== Neurospora crassa ura-5 Orotate phosphoribosyltransferase ==

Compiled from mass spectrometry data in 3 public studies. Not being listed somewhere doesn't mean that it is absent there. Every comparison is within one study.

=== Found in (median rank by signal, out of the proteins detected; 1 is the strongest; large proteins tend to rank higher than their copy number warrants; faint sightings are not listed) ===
* cultured cells  #400 of 3200 (2 studies, 280 to 530)
* mycelium  #440 of 3600 (1 study)
* conidia  #580 of 3600 (1 study)